Chlorocebus sabaeus DDAH2 Dimethylarginine dimethylaminohydrolase 2

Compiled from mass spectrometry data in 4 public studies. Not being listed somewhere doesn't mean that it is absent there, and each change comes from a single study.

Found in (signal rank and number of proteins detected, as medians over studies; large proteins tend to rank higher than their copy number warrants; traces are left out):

* Vero E6 cells; #550 of 5100 (2 studies, 530 to 560)
* Vero E6 cells (Chlorocebus sabaeus with Severe acute respiratory syndrome coronavirus 2); #1100 of 4400 (3 studies, 630 to 1300)
* COS-7 cells; #3200 of 7900 (1 study)